Title: TIM13, Mitochondrial import inner membrane translocase subunit TIM13 in Arabidopsis thaliana

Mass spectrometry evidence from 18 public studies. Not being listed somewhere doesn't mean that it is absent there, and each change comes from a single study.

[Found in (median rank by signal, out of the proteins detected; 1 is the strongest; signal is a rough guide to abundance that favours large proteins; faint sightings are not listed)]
• cultured cells: #780 of 3500 (3 studies, 340 to 1500)
• cell suspension culture: #1100 of 4800 (1 study)
• seed: #2800 of 7800 (1 study)
• dry seed: #1800 of 2800 (1 study)
• leaf epidermis (Arabidopsis thaliana with Fusarium graminearum): #2300 of 3600 (1 study)
• seedling: #2800 of 4800 (4 studies, 1300 to 3300)
• leaf epidermis: #2500 of 3700 (1 study)
• root: #2800 of 4700 (2 studies, 2000 to 3700)

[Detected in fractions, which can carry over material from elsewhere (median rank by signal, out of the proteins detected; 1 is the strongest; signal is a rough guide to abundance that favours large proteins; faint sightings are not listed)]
• cell suspension culture, soluble fraction: #130 of 6000 (1 study)

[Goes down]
• snap33-1 mutant vs wild type — 12-day-old Arabidopsis thaliana seedlings — 3.9× (n=3)
• carbon starvation vs control with carbon — Arabidopsis thaliana Col-0 plants — 2.2× (n=4)
• nitrogen starvation vs control with nitrogen — Arabidopsis thaliana Col-0 plants — 2.2× (n=4)
• carbon starvation vs control with carbon, in atg5 knockout — Arabidopsis thaliana plants — 1.8× (n=4)
• nitrogen starvation vs control with nitrogen, in atg5 knockout — Arabidopsis thaliana plants — 1.8× (n=4); this study has 3 more such comparisons

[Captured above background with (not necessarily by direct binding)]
• MTF BirA mitochondrial pull-down vs wild-type control pull-down — streptavidin pull-downs of mitochondria from Arabidopsis thaliana root cell cultures — 2.5× (n=3)
• mRACE pull-down of MTF-labelled mitochondria vs wild-type negative control, root cultures — mRACE affinity purifications from Arabidopsis thaliana root cultures — 2.2× (n=3)
• SWP73B-YFP pull-down vs YFP-only control — anti-GFP pull-downs from three-week-old Arabidopsis thaliana plants — quantified only in SWP73B bait (n=6)